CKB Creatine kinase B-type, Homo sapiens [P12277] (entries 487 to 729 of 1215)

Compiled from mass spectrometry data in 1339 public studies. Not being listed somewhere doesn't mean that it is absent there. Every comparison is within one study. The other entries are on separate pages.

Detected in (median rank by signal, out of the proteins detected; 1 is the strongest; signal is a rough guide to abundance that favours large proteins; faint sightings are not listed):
• MRC-5 cells [no. 1100 of 4700 (2 studies, 680 to 1600)]
• SKOV3-IP1 cells [no. 1300 of 6300 (1 study)]
• SW620 cells [no. 1400 of 6700 (4 studies, 790 to 1900)]
• oral squamous cell carcinoma [no. 1100 of 4600 (1 study)]
• mammary epithelial and breast cancer cell lines [no. 1100 of 4300 (1 study)]
• NCH82 cells [no. 870 of 2600 (1 study)]
• iPSC-derived macrophages [no. 1400 of 7200 (2 studies, 1400 to 1500)]
• HMEC-1 cells [no. 990 of 3300 (1 study)]
• surgical drain fluid [no. 710 of 1700 (1 study)]
• MFM223 and MDA-MB-231 cells [no. 1400 of 6900 (1 study)]
• metastatic pancreatic ductal adenocarcinoma tumor [no. 1500 of 7000 (1 study)]
• HMC3 cells [no. 1600 of 8100 (2 studies, 1200 to 2000)]
• MM6 cells [no. 1400 of 5900 (1 study)]
• THP-1 macrophages [no. 1200 of 4800 (7 studies, 1200 to 2100)]
• SF188 cells [no. 940 of 2800 (1 study)]
• terminal ileum [no. 700 of 1500 (1 study)]
• myospheres [no. 890 of 2500 (1 study)]
• Tig120 fibroblasts [no. 1100 of 3500 (1 study)]
• osteoblasts [no. 1500 of 7100 (1 study)]
• Hep3B2.1-7 cells [no. 1500 of 6600 (1 study)]
• low-grade serous ovarian carcinoma cell lines [no. 1300 of 5500 (1 study)]
• THP-1 cells [no. 1200 of 4600 (18 studies, middle half 800 to 1900)]
• breast tumor [no. 1000 of 3200 (5 studies, 430 to 2000)]
• podocytes [no. 950 of 2700 (2 studies, 870 to 1000)]
• synovial membrane [no. 1500 of 7000 (1 study)]
• blood [no. 570 of 950 (1 study)]
• SK-BR-3 cells [no. 1400 of 5600 (3 studies, 450 to 1800)]
• myoblasts (Homo sapiens with Zika virus) [no. 1100 of 3300 (1 study)]
• PC-3 cells [no. 1500 of 6600 (6 studies, 420 to 3300)]
• SCC-25 cells [no. 1100 of 3300 (1 study)]
• SGBS preadipocytes [no. 960 of 2600 (1 study)]
• pancreatic tumor [no. 1300 of 5100 (4 studies, 1100 to 2000)]
• MDA-MB-231 cells [no. 1200 of 4300 (32 studies, middle half 720 to 1700)]
• LS174T cells [no. 1300 of 4700 (2 studies, 180 to 2400)]
• tonsil [no. 1300 of 5000 (1 study)]
• trophectoderm stem cells [no. 1000 of 3000 (1 study)]
• urine [no. 800 of 1700 (8 studies, middle half 450 to 1100)]
• lymph node [no. 860 of 2000 (1 study)]
• NALM-6 cells [no. 1700 of 8100 (1 study)]
• OE19 cells [no. 1100 of 3200 (1 study)]
• bone marrow plasma cells [no. 1200 of 3900 (1 study)]
• gingival crevicular fluid [no. 580 of 880 (1 study)]
• renal proximal tubular epithelial cells (Homo sapiens with BK polyomavirus) [no. 1700 of 7500 (1 study)]
• cytotrophoblast progenitor cells [no. 1100 of 2900 (1 study)]
• mesangial cells [no. 1700 of 6800 (1 study)]
• Hs68 cells [no. 690 of 1200 (1 study)]
• spleen [no. 1200 of 3200 (1 study)]
• embryo [no. 700 of 1200 (1 study)]
• 2102Ep cells [no. 1200 of 3200 (1 study)]
• pancreas [no. 1000 of 2600 (5 studies, 750 to 1100)]
• metastatic tumor [no. 940 of 2100 (1 study)]
• nasal mucosa [no. 1000 of 2400 (2 studies, 230 to 1800)]
• renal proximal tubular epithelial cells [no. 1800 of 7500 (1 study)]
• HFF-1 cells (Homo sapiens with Human betaherpesvirus 5) [no. 1500 of 5100 (1 study)]
• myoblasts [no. 1100 of 2700 (2 studies, 1000 to 1200)]
• OMM2.5 cells [no. 1200 of 3400 (1 study)]
• enteroids [no. 1700 of 6300 (1 study)]
• Mono-Mac-6 cells [no. 1700 of 6000 (1 study)]
• carotid artery [no. 1000 of 2200 (1 study)]
• U2OS cells [no. 1500 of 5000 (17 studies, middle half 800 to 1700)]
• HaCaT cells [no. 2000 of 8400 (3 studies, 600 to 2300)]
• MO3.13 cells [no. 970 of 2000 (3 studies, 400 to 1100)]
• macrophages [no. 1400 of 3900 (1 study)]
• A549 cells (Homo sapiens with Severe acute respiratory syndrome coronavirus 2) [no. 1500 of 4500 (1 study)]
• organotypic epidermis [no. 1800 of 6700 (1 study)]
• cancer cell lines [no. 1900 of 6900 (2 studies, 230 to 3600)]
• aqueous humor [no. 840 of 1300 (2 studies, 380 to 1300)]
• gingival crevicular fluid (Homo sapiens with microbial community) [no. 1200 of 2500 (1 study)]
• sputum [no. 1100 of 2200 (2 studies, 780 to 1400)]
• nasal secretions [no. 880 of 1400 (1 study)]
• exocrine pancreas parenchyma [no. 1200 of 2500 (1 study)]
• HepaRG cells [no. 1100 of 2200 (2 studies, 830 to 1400)]
• dental plaque (microbial community with Homo sapiens) [no. 1200 of 2500 (1 study)]
• limbal epithelial stem cells [no. 1500 of 4100 (1 study)]
• olfactory neuroepithelial cells [no. 1300 of 2900 (1 study)]
• decidua [no. 1100 of 1900 (1 study)]
• keratinocytes [no. 1600 of 4600 (2 studies, 490 to 2800)]
• BT-549 cells [no. 1900 of 5900 (4 studies, 1100 to 3300)]
• BeWo b30 cells [no. 1600 of 4000 (1 study)]
• Hs 578T cells [no. 1800 of 5500 (1 study)]
• coronary artery smooth muscle cells [no. 1600 of 4000 (1 study)]
• HFFF-TERT fibroblasts (Homo sapiens with Human betaherpesvirus 5) [no. 2100 of 7000 (2 studies, 970 to 3200)]
• foreskin fibroblasts [no. 1600 of 3900 (2 studies, 1100 to 2000)]
• bone marrow mesenchymal progenitor cells [no. 1500 of 3500 (1 study)]
• NCI-H23 cells [no. 1900 of 5400 (2 studies, 490 to 3300)]
• AC16 cells [no. 2000 of 6500 (2 studies, 1200 to 2900)]
• CuFi-5 cells [no. 1500 of 3700 (1 study)]
• bile duct [no. 1300 of 2800 (2 studies, 580 to 2100)]
• THP-1 macrophages (Homo sapiens with Vaccinia virus) [no. 2200 of 7200 (1 study)]
• TIG-3 cells [no. 2100 of 6700 (1 study)]
• urothelial cells [no. 2200 of 7500 (1 study)]
• urothelial cells (Homo sapiens with BK polyomavirus) [no. 2200 of 7500 (1 study)]
• RPMI 8226 cells [no. 1500 of 3200 (2 studies, 650 to 2300)]
• CD8+ T cells [no. 1200 of 2100 (1 study)]
• MCF-7 cells [no. 2200 of 6900 (9 studies, middle half 1900 to 3500)]
• NCI-H1568 cells [no. 2200 of 7200 (1 study)]
• fibroblasts (Homo sapiens with human cytomegalovirus) [no. 2200 of 6600 (1 study)]
• THP-1 cells (Homo sapiens with Semliki Forest virus) [no. 1900 of 4900 (1 study)]
• BJ fibroblasts [no. 1300 of 2500 (1 study)]
• intermediate monocytes [no. 1700 of 4100 (1 study)]
• prostate cancer organoids [no. 2300 of 7100 (1 study)]
• H1975 cells [no. 1500 of 3000 (1 study)]
• pancreatic tumor stroma [no. 1200 of 1900 (1 study)]
• OVSAHO cells [no. 1900 of 5000 (1 study)]
• MV4-11 cells [no. 2300 of 7000 (4 studies, 1400 to 3000)]
• Ewing sarcoma cells [no. 2400 of 7300 (1 study)]
• bone marrow mesenchymal stem cells [no. 1800 of 4000 (1 study)]
• pelvis [no. 2100 of 5400 (1 study)]
• carotid atherosclerotic plaque [no. 1900 of 4400 (1 study)]
• HFF-1 cells [no. 2000 of 4700 (4 studies, 1600 to 2000)]
• 451Lu cells [no. 1900 of 4000 (1 study)]
• SiHa cells (Homo sapiens with Human papillomavirus type 16) [no. 1800 of 3900 (1 study)]
• HFFF2 cells [no. 2400 of 6700 (1 study)]
• H441 cells [no. 2600 of 7600 (1 study)]
• tear fluid [no. 1700 of 3200 (2 studies, 1400 to 2000)]
• intracellular in epithelial cells (Pseudomonas aeruginosa with Homo sapiens) [no. 2000 of 4200 (1 study)]
• tumor pericytes [no. 2300 of 5600 (1 study)]
• monocyte-derived macrophages [no. 2400 of 5700 (5 studies, 420 to 3500)]
• HL-60 cells [no. 2200 of 4600 (2 studies, 1800 to 2500)]
• OKF6/TERT1 cells [no. 2000 of 4100 (1 study)]
• vertebra [no. 2500 of 5700 (1 study)]
• AC16 cells (Homo sapiens with Severe acute respiratory syndrome coronavirus 2) [no. 2200 of 4400 (1 study)]
• adipose-derived stem cells [no. 1800 of 3100 (1 study)]
• SCC61 cells [no. 1900 of 3300 (1 study)]
• HFF cells infected with parasites (Toxoplasma gondii with Homo sapiens) [no. 2100 of 4000 (1 study)]
• lymphoblastoid cells [no. 2000 of 3600 (2 studies, 1700 to 2400)]
• ABC-1 cells [no. 2000 of 3300 (1 study)]
• NCI-H1975 cells [no. 2600 of 5500 (2 studies, 660 to 4500)]
• SCC13 cells [no. 2300 of 4400 (1 study)]
• A375 cells [no. 2800 of 6000 (10 studies, middle half 2100 to 3200)]
• liver [no. 2500 of 4800 (16 studies, middle half 2100 to 3000)]
• gingival fibroblasts (Homo sapiens with Human alphaherpesvirus 1) [no. 2600 of 5200 (1 study)]
• mesenchymal stem cells [no. 3000 of 6900 (2 studies, 1900 to 4100)]
• MIA PaCa-2 cells [no. 3100 of 7000 (3 studies, 1900 to 5500)]
• SW480 and SW620 cells [no. 2200 of 3700 (1 study)]
• SW1463 cells [no. 3400 of 8600 (1 study)]
• pericytes [no. 3000 of 6500 (1 study)]
• ERα-CALUX cells [no. 2600 of 4700 (1 study)]
• PSN1 cells [no. 3600 of 8900 (1 study)]
• pericytes (Homo sapiens with Human immunodeficiency virus 1 with Severe acute respiratory syndrome coronavirus 2) [no. 3100 of 6500 (1 study)]
• LM2 cells [no. 3300 of 7400 (1 study)]
• pancreatic tumor epithelium [no. 2200 of 3200 (1 study)]
• SNU-423 cells [no. 3200 of 6600 (1 study)]
• SCaBER cells [no. 2900 of 5400 (1 study)]
• A549 cells [no. 3400 of 7200 (9 studies, middle half 2000 to 3800)]
• pericytes (Homo sapiens with Severe acute respiratory syndrome coronavirus 2) [no. 3200 of 6500 (1 study)]
• vertebra bone marrow [no. 2900 of 5400 (1 study)]
• Jurkat cells [no. 3300 of 6800 (3 studies, 1500 to 4500)]
• microglia [no. 3400 of 7200 (1 study)]
• NCI-H2030 cells [no. 3200 of 6200 (1 study)]
• BT-20 cells [no. 3200 of 6000 (2 studies, 1200 to 5300)]
• HBEC3-KT cells [no. 2900 of 4600 (1 study)]
• jejunal enteroids [no. 3600 of 6700 (1 study)]
• cholangiocytes [no. 3800 of 7500 (1 study)]
• pelvis bone marrow [no. 3300 of 5500 (1 study)]
• RKO cells [no. 3500 of 6100 (2 studies, 3300 to 3700)]
• peripheral blood mononuclear cells [no. 3000 of 4500 (2 studies, 1500 to 4500)]
• DKFZ-BT40 cells [no. 3400 of 5600 (1 study)]
• MCF7 and T47D cells [no. 3900 of 7400 (1 study)]
• proximal tubular epithelial cells [no. 3700 of 6400 (1 study)]
• MDA-MB-231-LM2 cells [no. 3500 of 5600 (1 study)]
• A375R cells [no. 3500 of 5600 (1 study)]
• liver spheroids [no. 3600 of 5900 (1 study)]
• pancreatic cancer cells [no. 3700 of 6300 (3 studies, 840 to 3800)]
• A549 cells (Homo sapiens with Simian adenovirus Y25 with Severe acute respiratory syndrome coronavirus 2) [no. 3800 of 6400 (1 study)]
• OV81.2 cells [no. 4000 of 7200 (1 study)]
• MEL202 R625G-DEG cells [no. 4300 of 7900 (1 study)]
• neutrophils [no. 3400 of 5000 (1 study)]
• mammary xenograft tumor (Homo sapiens with Mus musculus) [no. 4400 of 8100 (1 study)]
• EBC-1 cells [no. 4300 of 7100 (1 study)]
• SK-MEL-147 cells [no. 4700 of 8000 (1 study)]
• jejunal enterocytes [no. 4200 of 6200 (1 study)]
• LX-2 cells [no. 4600 of 7300 (2 studies, 4300 to 5000)]
• AML cells [no. 4600 of 6600 (1 study)]
• fibroblasts (Homo sapiens with Murine respirovirus) [no. 5000 of 7300 (1 study)]
• SK-MEL-2 cells [no. 5600 of 8000 (1 study)]

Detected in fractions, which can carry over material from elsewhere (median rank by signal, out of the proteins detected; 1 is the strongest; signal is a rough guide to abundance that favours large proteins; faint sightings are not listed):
• seminal plasma, extracellular vesicles [no. 2 of 2200 (1 study)]
• retina, RIPA buffer extract [no. 4 of 4600 (1 study)]
• retina, lysis buffer extract [no. 4 of 4400 (1 study)]
• HEK293 cells, soluble fraction [no. 5 of 4300 (1 study)]
• angular gyrus, Sarkosyl-soluble fraction [no. 5 of 4000 (1 study)]
• HEK293 cells, cytosol [no. 6 of 2200 (2 studies, 4 to 7)]
• fetal cortex cerebroids, cellular CHAPS-soluble fraction [no. 8 of 2700 (1 study)]
• brain white matter, myelin [no. 11 of 4600 (1 study)]
• spinal cord, synaptoneurosomes [no. 14 of 5500 (1 study)]
• HEK293F cells, cytoplasm [no. 15 of 5700 (1 study)]
• cerebral cortex, insoluble fraction [no. 7 of 1200 (1 study)]
• parietal cortex, extracellular matrix [no. 5 of 590 (1 study)]
• cerebral cortex, synaptosomes [no. 7 of 840 (1 study)]
• HEK293F cells, cytosol [no. 13 of 2900 (1 study)]
• substantia nigra, neuromelanin granules [no. 12 of 1800 (1 study)]
• fetal cortex cerebroids, soluble ECM fraction [no. 18 of 2800 (1 study)]
• iPSC-derived motor neurons, synaptosomes [no. 21 of 3300 (1 study)]
• cerebral cortex, synaptoneurosomes [no. 27 of 5400 (1 study)]
• substantia nigra pars compacta, neuromelanin granules [no. 15 of 1200 (1 study)]
• frontal cortex, sarkosyl-insoluble fraction [no. 16 of 1400 (2 studies, 10 to 23)]
• brain, sarkosyl-insoluble fraction [no. 23 of 2500 (1 study)]
• cerebral cortex, sarkosyl-insoluble fraction [no. 21 of 1800 (1 study)]
• spinal cord, insoluble fraction [no. 14 of 690 (1 study)]
• Caco-2 cells, culture medium [no. 28 of 2100 (2 studies, 12 to 43)]
• K562 cells, lysosomal insoluble fraction [no. 38 of 3600 (1 study)]
• myotubes, culture medium [no. 32 of 2500 (1 study)]
• middle frontal gyrus, membranes [no. 27 of 1700 (1 study)]
• caudate nucleus, extracellular vesicles [no. 20 of 840 (1 study)]
• white matter, extracellular vesicles [no. 41 of 3500 (1 study)]
• fetal cortex cerebroids, insoluble extracellular matrix fraction [no. 38 of 2500 (1 study)]
• substantia nigra, synaptosomes [no. 25 of 1100 (1 study)]
• MDS-L cells, nucleus [no. 39 of 2400 (1 study)]
• retina, extracellular vesicles [no. 29 of 1300 (1 study)]
• hippocampus, extracellular vesicles [no. 24 of 870 (1 study)]
• frontal cortex, aggregate-depleted supernatant [no. 32 of 1500 (1 study)]
• HCT116 cells, cytoplasm [no. 44 of 3000 (2 studies, 43 to 46)]
• NGP cells, plasma membrane [no. 61 of 5500 (1 study)]
• stomach, ultrafiltrate below 10 kDa [no. 34 of 1700 (1 study)]
• brain, extracellular matrix [no. 29 of 1200 (1 study)]
• prefrontal cortex, extracellular vesicles [no. 24 of 820 (1 study)]
• iPSC-derived astrocytes, extracellular vesicles (Homo sapiens with JC polyomavirus) [no. 51 of 3600 (1 study)]
• iPSC-derived astrocytes, extracellular vesicles [no. 52 of 3600 (1 study)]
• naive pluripotent stem cells, chromatin [no. 73 of 5600 (1 study)]
• frontal cortex, extracellular matrix [no. 30 of 900 (1 study)]
• frontal cortex, high-speed pellet [no. 33 of 1100 (1 study)]
• prefrontal cortex, large extracellular vesicles [no. 33 of 1100 (1 study)]
• NB-EBC1 cells, plasma membrane [no. 75 of 5000 (1 study)]
• NCI-H2081 cells, culture medium [no. 43 of 1400 (1 study)]
• LNCaP cells, extracellular vesicles [no. 71 of 3800 (1 study)]
• HEK293T cells, FUS droplets [no. 56 of 2400 (1 study)]
• brain microvessels, microvessels [no. 47 of 1600 (1 study)]
• Caco-2 cells, membranes [no. 60 of 2600 (1 study)]
• neuroblastoma tumoroids, culture medium [no. 42 of 1200 (1 study)]
• LAPC-4 cells, extracellular vesicles [no. 92 of 5600 (1 study)]
• iPSC-derived cortical neurons, insoluble fraction [no. 75 of 3200 (1 study)]
• H69AR cells, membranes [no. 38 of 830 (1 study)]
• HEK293 cells, nucleoplasm [no. 91 of 3700 (2 studies, 88 to 94)]
• cerebral cortex, microvessels [no. 120 of 6100 (1 study)]
• iPSC-derived astrocytes, culture medium [no. 88 of 3100 (1 study)]
• hippocampus, extracellular matrix [no. 36 of 500 (1 study)]
• cingulate gyrus, sarkosyl-insoluble fraction [no. 54 of 1100 (1 study)]
• NBL-S cells, plasma membrane [no. 120 of 4800 (1 study)]
• HCT116 cells, culture medium [no. 85 of 2400 (2 studies, 65 to 100)]
• Caco-2 cells, extracellular vesicles [no. 71 of 1700 (1 study)]
• subventricular zone, extracellular matrix [no. 46 of 700 (1 study)]
• pancreatic cancer cells, culture medium [no. 64 of 1300 (1 study)]
• liver, mitochondria [no. 40 of 480 (1 study)]